Arabidopsis thaliana At1g29350 (RNA polymerase II degradation factor-like protein (DUF1296)) [AT1G29350]

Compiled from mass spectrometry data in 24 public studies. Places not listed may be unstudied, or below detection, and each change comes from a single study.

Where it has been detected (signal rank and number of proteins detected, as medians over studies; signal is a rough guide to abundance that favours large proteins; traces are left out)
- mature pollen: no. 820 of 3700 (1 study)
- seedling: no. 1800 of 4900 (10 studies, middle half 1000 to 2400)
- whole plant: no. 2100 of 6500 (3 studies, 1300 to 2500)
- embryo: no. 1200 of 1900 (1 study)
- rosette: no. 1600 of 2500 (1 study)
- seed: no. 2900 of 7800 (1 study)
- root: no. 2900 of 6600 (3 studies, 2600 to 4200)
- shoot: no. 3000 of 4800 (2 studies, 2000 to 3900)

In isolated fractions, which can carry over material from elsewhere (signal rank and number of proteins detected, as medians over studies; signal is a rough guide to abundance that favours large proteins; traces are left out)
- seed, polysomes: no. 1200 of 5300 (1 study)

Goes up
- pNHP1 line vs wild type, in leaves of 28-day-old Arabidopsis thaliana plants: 2.1-fold (n=3)
- pNHP2 line vs wild type, in leaves of 28-day-old Arabidopsis thaliana plants: 2.5-fold (n=3)
- lincomycin vs untreated, in Col-0, in 6-day-old Arabidopsis thaliana Col-0 seedlings: 2.1-fold (n=3)

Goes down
- light-grown vs dark-grown, in Arabidopsis thaliana cell suspension cultures: 1.9-fold (n=4)
- nitrogen starvation vs control with nitrogen, in Arabidopsis thaliana Col-0 plants: 1.6-fold (n=4)
- carbon starvation vs control with carbon, in atg5 knockout, in Arabidopsis thaliana plants: 2.9-fold (n=4)
- carbon starvation vs control with carbon, in atg7 knockout, in Arabidopsis thaliana plants: 2.8-fold (n=4)
- carbon starvation vs control with carbon, in atg8 nine-gene mutant, in Arabidopsis thaliana plants: 6.6-fold (n=4)

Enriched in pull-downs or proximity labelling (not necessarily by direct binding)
- YFP-PAD4 pull-down vs YFP alone, in GFP-trap pull-downs from rosette leaves of Arabidopsis thaliana 6 h after Pf0-1 avrRps4 infiltration: 3.6-fold (n=4)